# Mus musculus Kin of IRRE-like protein 3 (Kirrel3)

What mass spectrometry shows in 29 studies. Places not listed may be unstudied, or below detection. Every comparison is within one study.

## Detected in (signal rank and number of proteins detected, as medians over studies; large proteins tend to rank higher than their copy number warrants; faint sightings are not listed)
cortex [no. 2300 of 6700 (1 study)]
dentate gyrus [no. 2400 of 4700 (1 study)]
cerebral cortex [no. 3700 of 7500 (2 studies, 3400 to 4000)]
cultured hippocampal neurons [no. 3000 of 4400 (1 study)]
hippocampus [no. 3800 of 6800 (3 studies, 2600 to 4700)]
hippocampal neurons [no. 4100 of 8000 (1 study)]
prefrontal cortex [no. 3700 of 6200 (1 study)]
brain [no. 4100 of 7600 (7 studies, 2300 to 5300)]
striatum [no. 4600 of 8300 (2 studies, 4000 to 5200)]
cerebellum [no. 4200 of 6500 (4 studies, 3300 to 4900)]
cortical neurons [no. 5400 of 8600 (1 study)]
primary neurons [no. 5700 of 9200 (1 study)]
thalamus [no. 5700 of 8800 (1 study)]

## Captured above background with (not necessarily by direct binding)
astrocyte TurboID endfoot pull-down vs tdTomato control pull-down, both PBS-injected, in streptavidin pull-downs of biotinylated proteins from isolated cortical blood vessels of adult mice with astrocyte-specific AAV expression: quantified only in TurboID PBS (n=3)
astrocyte TurboID endfoot pull-down vs tdTomato control pull-down, both LPS-injected, in streptavidin pull-downs of biotinylated proteins from isolated cortical blood vessels of adult mice with astrocyte-specific AAV expression: quantified only in TurboID LPS (n=3)
light irradiation (100 mA) vs no light, in biotin-labeled proteins enriched from mouse cerebellum after in vivo photo-proximity labeling with GRID2 nanobody Nb381-DBF and labeling reagent 3 (Hyd-PEG4-dBt): 4× (n=2)
PSD95 intrabody-TurboID vs control TurboID, wild-type mice, 1 month, in biotinylated proteins captured from hippocampal CA1 pyramidal neurons of mice: 2.5× (n=4)
anti-IgLON5 antibody-induced IgLON5 cluster proximity labeling vs control IgG labeling, in primary hippocampal neurons from wild-type neonatal mice cultured to DIV12, biotinylated by antibody-guided proximity labeling: 3.1× (n=4)

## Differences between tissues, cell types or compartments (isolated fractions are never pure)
cranial vs spinal motor neurons, both untreated at 0 h, in Mus musculus: 2.8× higher (n=2)

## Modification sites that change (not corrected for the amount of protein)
Y689 phosphotyrosine (Q8BR86): Fgfr2 lacking exon 18 vs full-length Fgfr2, in mouse NMuMG mammary epithelial cells stably expressing the indicated construct: 3.8× lower (n=3)
Y691 phosphotyrosine (Q8BR86): Fgfr2 lacking exon 18 vs full-length Fgfr2, in mouse NMuMG mammary epithelial cells stably expressing the indicated construct: 2.9× lower (n=3)